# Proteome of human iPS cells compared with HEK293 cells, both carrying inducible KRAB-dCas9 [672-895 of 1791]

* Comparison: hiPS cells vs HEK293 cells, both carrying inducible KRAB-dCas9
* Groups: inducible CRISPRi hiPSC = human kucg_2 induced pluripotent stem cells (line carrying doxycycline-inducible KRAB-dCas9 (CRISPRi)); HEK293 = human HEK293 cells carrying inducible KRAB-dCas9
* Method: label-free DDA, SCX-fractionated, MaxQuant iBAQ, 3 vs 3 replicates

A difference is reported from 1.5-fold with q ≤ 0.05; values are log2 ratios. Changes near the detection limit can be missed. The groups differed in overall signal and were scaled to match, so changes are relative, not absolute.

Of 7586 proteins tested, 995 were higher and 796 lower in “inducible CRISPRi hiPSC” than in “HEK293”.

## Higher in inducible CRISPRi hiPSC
GPC6 (Glypican-6): +3.1, 3/3 agree; ACSS2 (Acetyl-coenzyme A synthetase, cytoplasmic): +3.1, 3/3 agree; MLH1 (DNA mismatch repair protein Mlh1): +3.1, 3/3 agree; MYD88 (Myeloid differentiation primary response protein MyD88): +3.1, 3/3 agree; DOLPP1 (Dolichyldiphosphatase 1): +3.1, 3/3 agree; JUP (Junction plakoglobin): +3.1, 3/3 agree; RAP1GAP2 (Rap1 GTPase-activating protein 2): +3.1, 3/3 agree; ARHGEF16 (Rho guanine nucleotide exchange factor 16): +3.1, 3/3 agree; SLC38A2 (Sodium-coupled neutral amino acid symporter 2): +3.1, 3/3 agree; CTNNB1 (Catenin beta-1): +3.1, 3/3 agree; PRDM14 (PR domain zinc finger protein 14): +3.1, 3/3 agree; IQGAP2 (Ras GTPase-activating-like protein IQGAP2): +3.1, 3/3 agree; ADD2 (Beta-adducin): +3.1, 3/3 agree; TMT1A (Thiol S-methyltransferase TMT1A): +3.1, 3/3 agree; PAK1 (Serine/threonine-protein kinase PAK 1): +3.1, 3/3 agree; CHD2 (Chromodomain-helicase-DNA-binding protein 2): +3.0, 3/3 agree; CPPED1 (Serine/threonine-protein phosphatase CPPED1): +3.0, 3/3 agree; ARHGAP21 (Rho GTPase-activating protein 21): +3.0, 3/3 agree; ROR1 (Inactive tyrosine-protein kinase transmembrane receptor ROR1): +3.0, 3/3 agree; FGFR1 (Fibroblast growth factor receptor 1): +3.0, 3/3 agree; RAB13 (Ras-related protein Rab-13): +3.0, 3/3 agree.
ZIC2 (Zinc finger protein ZIC 2): +3.0, 3/3 agree; FBLN1 (Fibulin-1): +3.0, 3/3 agree; DHRS13 (Dehydrogenase/reductase SDR family member 13): +3.0, 3/3 agree; CTNNA1 (Catenin alpha-1): +3.0, 3/3 agree; ETV6 (Transcription factor ETV6): +3.0, 3/3 agree; LRRC8A (Volume-regulated anion channel subunit LRRC8A): +3.0, 3/3 agree; P3H2 (Prolyl 3-hydroxylase 2): +3.0, 3/3 agree; ABAT (4-aminobutyrate aminotransferase, mitochondrial): +3.0, 3/3 agree; DDAH2 (Putative hydrolase DDAH2): +3.0, 3/3 agree; GNA14 (Guanine nucleotide-binding protein subunit alpha-14): +3.0, 3/3 agree; ARSK (Arylsulfatase K): +3.0, 3/3 agree; LMTK2 (Serine/threonine-protein kinase LMTK2): +2.9, 3/3 agree; MID1 (E3 ubiquitin-protein ligase Midline-1): +2.9, 3/3 agree; GNG2 (Guanine nucleotide-binding protein G(I)/G(S)/G(O) subunit gamma-2): +2.9, 3/3 agree; ZNF724 (Zinc finger protein 724): +2.9, 3/3 agree; PCCA (Propionyl-CoA carboxylase alpha chain, mitochondrial): +2.9, 3/3 agree; ERBB2 (Receptor tyrosine-protein kinase erbB-2): +2.9, 3/3 agree; CA14 (Carbonic anhydrase 14): +2.9, 3/3 agree; CYP20A1 (Cytochrome P450 20A1): +2.9, 3/3 agree; COL6A1 (Collagen alpha-1(VI) chain): +2.9, 3/3 agree; FHIP1A (FHF complex subunit HOOK-interacting protein 1A): +2.9, 3/3 agree.
TPM2 (Tropomyosin 2): +2.9, 3/3 agree; STON2 (Stonin-2): +2.8, 3/3 agree; GPR50 (Melatonin-related receptor): +2.8, 3/3 agree; SPARC (SPARC): +2.8, 3/3 agree; DECR1 (2,4-dienoyl-CoA reductase [(3E)-enoyl-CoA-producing], mitochondrial): +2.8, 3/3 agree; PTBP2 (Polypyrimidine tract-binding protein 2): +2.8, 3/3 agree; ZNG1A/ZNG1C/ZNG1E (Zinc-regulated GTPase metalloprotein activator 1A): +2.8, 3/3 agree; TRIM56 (E3 ubiquitin-protein ligase TRIM56): +2.8, 3/3 agree; SEMA6A (Semaphorin-6A): +2.8, 3/3 agree; CPT1A (Carnitine O-palmitoyltransferase 1, liver isoform): +2.8, 3/3 agree; BASP1 (Brain acid soluble protein 1): +2.8, 3/3 agree; CHSY1 (Chondroitin sulfate synthase 1): +2.8, 3/3 agree; NOCT (Nocturnin): +2.8, 3/3 agree; TNIK (TRAF2 and NCK-interacting protein kinase): +2.8, 3/3 agree; GM2A (Ganglioside GM2 activator): +2.8, 3/3 agree; ANXA3 (Annexin A3): +2.8, 3/3 agree; CORO2A (Coronin-2A): +2.7, 3/3 agree; IVNS1ABP (Influenza virus NS1A-binding protein): +2.7, 3/3 agree; ANKLE2 (Ankyrin repeat and LEM domain-containing protein 2): +2.7, 3/3 agree; UNC13B (Protein unc-13 homolog B): +2.7, 3/3 agree; MAP2K6 (Dual specificity mitogen-activated protein kinase kinase 6): +2.7, 3/3 agree.
SLC2A1 (Solute carrier family 2, facilitated glucose transporter member 1): +2.7, 3/3 agree; SMPDL3B (Acid sphingomyelinase-like phosphodiesterase 3b): +2.7, 3/3 agree; ERCC6L (DNA excision repair protein ERCC-6-like): +2.7, 3/3 agree; PTPN12 (Tyrosine-protein phosphatase non-receptor type 12): +2.7, 3/3 agree; ZYX (Zyxin): +2.7, 3/3 agree; ITSN1 (Intersectin-1): +2.7, 3/3 agree; GNG4 (Guanine nucleotide-binding protein G(I)/G(S)/G(O) subunit gamma-4): +2.7, 2/2 agree; DBN1 (Drebrin): +2.7, 3/3 agree; BCAT1 (Branched-chain-amino-acid aminotransferase, cytosolic): +2.7, 3/3 agree; PKP2 (Plakophilin-2): +2.7, 3/3 agree; DNAJB14 (DnaJ homolog subfamily B member 14): +2.7, 3/3 agree; CTSC (Dipeptidyl peptidase 1): +2.7, 3/3 agree; SP8 (Transcription factor Sp8): +2.7, 3/3 agree; DAGLB (Diacylglycerol lipase-beta): +2.7, 3/3 agree; KIF3C (Kinesin-like protein KIF3C): +2.7, 3/3 agree; PLAA (Phospholipase A-2-activating protein): +2.7, 3/3 agree; IDI1 (Isopentenyl-diphosphate Delta-isomerase 1): +2.7, 3/3 agree; SURF1 (Surfeit locus protein 1): +2.7, 3/3 agree; RRBP1 (Ribosome-binding protein 1): +2.7, 3/3 agree; RAB6B (Ras-related protein Rab-6B): +2.7, 3/3 agree; GPX4 (Phospholipid hydroperoxide glutathione peroxidase GPX4): +2.7, 3/3 agree.
GRAMD1A (Protein Aster-A): +2.6, 3/3 agree; NLGN4X (Neuroligin-4, X-linked): +2.6, 3/3 agree; GLG1 (Golgi apparatus protein 1): +2.6, 3/3 agree; FOXO1 (Forkhead box protein O1): +2.6, 3/3 agree; GOLM1 (Golgi membrane protein 1): +2.6, 3/3 agree; CELF2 (CUGBP Elav-like family member 2): +2.6, 3/3 agree; EPHB4 (Ephrin type-B receptor 4): +2.6, 3/3 agree; ITM2B (Integral membrane protein 2B): +2.6, 3/3 agree; CASTOR2 (Cytosolic arginine sensor for mTORC1 subunit 2): +2.6, 3/3 agree; SESTD1 (SEC14 domain and spectrin repeat-containing protein 1): +2.6, 3/3 agree; HMGA1 (High mobility group protein HMG-I/HMG-Y): +2.6, 3/3 agree; CXADR (Coxsackievirus and adenovirus receptor): +2.6, 3/3 agree; SEMA4C (Semaphorin-4C): +2.6, 3/3 agree; STAT3 (Signal transducer and activator of transcription 3): +2.6, 3/3 agree; COL26A1 (Collagen alpha-1(XXVI) chain): +2.6, 3/3 agree; DAG1 (Dystroglycan 1): +2.6, 3/3 agree; SEPHS1 (Selenide, water dikinase 1): +2.5, 3/3 agree; TMSB15C/TMSB15B/TMSB15A (Thymosin beta-15C): +2.5, 3/3 agree; LPCAT3 (Lysophospholipid acyltransferase 5): +2.5, 3/3 agree; IRF3 (Interferon regulatory factor 3): +2.5, 3/3 agree; HMGCR (3-hydroxy-3-methylglutaryl-coenzyme A reductase): +2.5, 3/3 agree.
APP (Amyloid-beta precursor protein): +2.5, 3/3 agree; PIR (Pirin): +2.5, 3/3 agree; LSM5 (U6 snRNA-associated Sm-like protein LSm5): +2.5, 3/3 agree; TERF1 (Telomeric repeat-binding factor 1): +2.5, 3/3 agree; QPRT (Nicotinate-nucleotide pyrophosphorylase [carboxylating]): +2.5, 3/3 agree; DNAJB6 (DnaJ homolog subfamily B member 6): +2.5, 3/3 agree; AACS (Acetoacetyl-CoA synthetase): +2.5, 3/3 agree.

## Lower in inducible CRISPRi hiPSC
LZTFL1 (Leucine zipper transcription factor-like protein 1): -2.3, 3/3 agree; TRIP13 (Pachytene checkpoint protein 2 homolog): -2.3, 3/3 agree; BICD2 (Protein bicaudal D homolog 2): -2.3, 3/3 agree; RAD23A (UV excision repair protein RAD23 homolog A): -2.3, 3/3 agree; GATAD2B (Transcriptional repressor p66-beta): -2.3, 3/3 agree; ALDH5A1 (Succinate-semialdehyde dehydrogenase, mitochondrial): -2.3, 3/3 agree; ZC3H3 (Zinc finger CCCH domain-containing protein 3): -2.3, 3/3 agree; DESI1 (Desumoylating isopeptidase 1): -2.3, 3/3 agree.
SAC3D1 (SAC3 domain-containing protein 1): -2.3, 3/3 agree; PLS3 (Plastin-3): -2.3, 3/3 agree; RPS6KA3 (Ribosomal protein S6 kinase alpha-3): -2.3, 3/3 agree; MAP4K5 (Mitogen-activated protein kinase kinase kinase kinase 5): -2.3, 3/3 agree; MEN1 (Menin): -2.3, 3/3 agree; PI4KB (Phosphatidylinositol 4-kinase beta): -2.3, 3/3 agree; NUBPL (Iron-sulfur cluster transfer protein NUBPL): -2.3, 3/3 agree; KAT2A (Histone acetyltransferase KAT2A): -2.2, 3/3 agree.
UHRF1 (E3 ubiquitin-protein ligase UHRF1): -2.2, 3/3 agree; SPR (Sepiapterin reductase): -2.2, 3/3 agree; B3GLCT (Beta-1,3-glucosyltransferase): -2.2, 3/3 agree; WDR47 (WD repeat-containing protein 47): -2.2, 3/3 agree; CDK8 (Cyclin-dependent kinase 8): -2.2, 3/3 agree; ATPAF1 (ATP synthase mitochondrial F1 complex assembly factor 1): -2.2, 3/3 agree; ATAD2 (ATPase family AAA domain-containing protein 2): -2.2, 3/3 agree; FSAF1 (40S small subunit processome assembly factor 1): -2.2, 3/3 agree.
PHKG2 (Phosphorylase b kinase gamma catalytic chain, liver/testis isoform): -2.2, 3/3 agree; PDXP (Chronophin): -2.2, 3/3 agree; GTF2H1 (General transcription factor IIH subunit 1): -2.2, 3/3 agree; HELZ (Probable helicase with zinc finger domain): -2.2, 3/3 agree; TMOD1 (Tropomodulin-1): -2.2, 3/3 agree; PVR (Poliovirus receptor): -2.2, 3/3 agree; COQ8A (Atypical kinase COQ8A, mitochondrial): -2.2, 3/3 agree; NFRKB (Nuclear factor related to kappa-B-binding protein): -2.2, 3/3 agree.
LNPEP (Leucyl-cystinyl aminopeptidase): -2.2, 3/3 agree; MKLN1 (Muskelin): -2.2, 3/3 agree; FBXO28 (F-box only protein 28): -2.1, 3/3 agree; IARS2 (Isoleucine--tRNA ligase, mitochondrial): -2.1, 3/3 agree; L3HYPDH (Trans-3-hydroxy-L-proline dehydratase): -2.1, 3/3 agree; NOL8 (Nucleolar protein 8): -2.1, 3/3 agree; ANXA1 (Annexin A1): -2.1, 3/3 agree; NUCB2 (Nucleobindin-2): -2.1, 3/3 agree.
C18orf21 (UPF0711 protein C18orf21): -2.1, 3/3 agree; IKBIP (Inhibitor of nuclear factor kappa-B kinase-interacting protein): -2.1, 3/3 agree; GPHN (Gephyrin): -2.1, 3/3 agree; ERCC1 (DNA excision repair protein ERCC-1): -2.1, 3/3 agree; CFL2 (Cofilin-2): -2.1, 3/3 agree; PBK (Lymphokine-activated killer T-cell-originated protein kinase): -2.1, 3/3 agree; HMBOX1 (Homeobox-containing protein 1): -2.1, 3/3 agree; LMAN2L (VIP36-like protein): -2.1, 3/3 agree.
UCHL5 (Ubiquitin carboxyl-terminal hydrolase isozyme L5): -2.1, 3/3 agree; PIN4 (Peptidyl-prolyl cis-trans isomerase NIMA-interacting 4): -2.1, 3/3 agree; PHF10 (PHD finger protein 10): -2.1, 3/3 agree; MAP7D3 (MAP7 domain-containing protein 3): -2.1, 3/3 agree; HSPA1B/HSPA1A (Heat shock 70 kDa protein 1B): -2.1, 3/3 agree; XRN1 (5'-3' exoribonuclease 1): -2.1, 3/3 agree; GPN3 (GPN-loop GTPase 3): -2.1, 3/3 agree; NDUFV3 (NADH dehydrogenase [ubiquinone] flavoprotein 3, mitochondrial): -2.1, 3/3 agree.
TAF5L (TAF5-like RNA polymerase II p300/CBP-associated factor-associated factor 65 kDa subunit 5L): -2.1, 3/3 agree; DUS1L (tRNA-dihydrouridine(16/17) synthase [NAD(P)(+)]-like): -2.1, 3/3 agree; HOOK3 (Protein Hook homolog 3): -2.1, 3/3 agree; DCP1A (mRNA-decapping enzyme 1A): -2.0, 3/3 agree; KATNA1 (Katanin p60 ATPase-containing subunit A1): -2.0, 3/3 agree; NDUFC2/NDUFC2-KCTD14 (NADH dehydrogenase [ubiquinone] 1 subunit C2): -2.0, 3/3 agree; GTF2H2C (General transcription factor IIH subunit 2-like protein): -2.0, 3/3 agree; ERI3 (ERI1 exoribonuclease 3): -2.0, 3/3 agree.
KDM6A (Lysine-specific demethylase 6A): -2.0, 3/3 agree; RAPGEF6 (Rap guanine nucleotide exchange factor 6): -2.0, 3/3 agree; ATAD3B (ATPase family AAA domain-containing protein 3B): -2.0, 3/3 agree; SETD7 (Histone-lysine N-methyltransferase SETD7): -2.0, 3/3 agree; NSRP1 (Nuclear speckle splicing regulatory protein 1): -2.0, 3/3 agree; STEEP1 (STING ER exit protein): -2.0, 3/3 agree; IFRD2 (Interferon-related developmental regulator 2): -2.0, 3/3 agree; MPI (Mannose-6-phosphate isomerase): -2.0, 3/3 agree.
SENP6 (Sentrin-specific protease 6): -2.0, 3/3 agree; NEMP1 (Nuclear envelope integral membrane protein 1): -2.0, 3/3 agree; FAF1 (FAS-associated factor 1): -2.0, 3/3 agree; C1orf52 (UPF0690 protein C1orf52): -2.0, 3/3 agree; ZNF598 (E3 ubiquitin-protein ligase ZNF598): -2.0, 3/3 agree; PDRG1 (p53 and DNA damage-regulated protein 1): -2.0, 2/2 agree; HEATR3 (HEAT repeat-containing protein 3): -2.0, 3/3 agree; GAPVD1 (GTPase-activating protein and VPS9 domain-containing protein 1): -2.0, 3/3 agree.
PEG10 (Retrotransposon-derived protein PEG10): -2.0, 3/3 agree; ZNF595 (Zinc finger protein 595): -1.9, 3/3 agree; SNCA (Alpha-synuclein): -1.9, 3/3 agree; WDR11 (WD repeat-containing protein 11): -1.9, 3/3 agree; TERF2IP (Telomeric repeat-binding factor 2-interacting protein 1): -1.9, 3/3 agree; SFXN4 (Sideroflexin-4): -1.9, 3/3 agree; QNG1 (Queuosine 5'-phosphate N-glycosylase/hydrolase): -1.9, 3/3 agree; ALG13 (UDP-N-acetylglucosamine transferase subunit ALG13): -1.9, 3/3 agree.
CDK6 (Cyclin-dependent kinase 6): -1.9, 3/3 agree; LIN9 (Protein lin-9 homolog): -1.9, 3/3 agree; LENG8 (Leukocyte receptor cluster member 8): -1.9, 3/3 agree; CIZ1 (Cip1-interacting zinc finger protein): -1.9, 3/3 agree; FMR1 (Fragile X messenger ribonucleoprotein 1): -1.9, 3/3 agree; EZH2 (Histone-lysine N-methyltransferase EZH2): -1.9, 3/3 agree; CHAC2 (Glutathione-specific gamma-glutamylcyclotransferase 2): -1.9, 3/3 agree; TMEM109 (Voltage-gated monoatomic cation channel TMEM109): -1.9, 3/3 agree.
SIKE1 (Suppressor of IKBKE 1): -1.9, 3/3 agree; TCEAL1 (Transcription elongation factor A protein-like 1): -1.9, 2/2 agree; NFXL1 (NF-X1-type zinc finger protein NFXL1): -1.9, 3/3 agree; ERGIC3 (Endoplasmic reticulum-Golgi intermediate compartment protein 3): -1.9, 3/3 agree; PDCD5 (Programmed cell death protein 5): -1.9, 3/3 agree; NDUFAF4 (NADH dehydrogenase [ubiquinone] 1 alpha subcomplex assembly factor 4): -1.9, 3/3 agree; TASOR (Protein TASOR): -1.9, 3/3 agree; WDR81 (WD repeat-containing protein 81): -1.9, 3/3 agree.
TRIM65 (E3 ubiquitin-protein ligase TRIM65): -1.8, 3/3 agree; CYB5R1 (NADH-cytochrome b5 reductase 1): -1.8, 3/3 agree; CLPP (ATP-dependent Clp protease proteolytic subunit, mitochondrial): -1.8, 3/3 agree; RFK (Riboflavin kinase): -1.8, 3/3 agree; MDC1 (Mediator of DNA damage checkpoint protein 1): -1.8, 3/3 agree; TUBGCP3 (Gamma-tubulin complex component 3): -1.8, 3/3 agree; RRN3 (RNA polymerase I-specific transcription initiation factor RRN3): -1.8, 3/3 agree; AASDHPPT (L-aminoadipate-semialdehyde dehydrogenase-phosphopantetheinyl transferase): -1.8, 3/3 agree.